BT_3222, DUF4848 domain-containing protein in Bacteroides thetaiotaomicron

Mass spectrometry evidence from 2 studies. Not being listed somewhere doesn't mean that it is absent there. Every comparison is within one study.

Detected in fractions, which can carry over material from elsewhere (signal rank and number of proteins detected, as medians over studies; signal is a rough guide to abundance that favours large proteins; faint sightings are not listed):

• cultured cells, membranes  no. 160 of 3200 (1 study)
• cultured cells, outer membrane vesicles  no. 91 of 760 (1 study)

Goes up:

• total membrane fraction of Bacteroides thetaiotaomicron VPI-5482 cultured anaerobically in rich medium; bamH deletion vs wild type: 2.4× (n=3)

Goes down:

• outer membrane vesicles from cultures of Bacteroides thetaiotaomicron VPI-5482; glucose-6-phosphate dehydrogenase (BT1221) deletion vs wild type: 26× (n=5)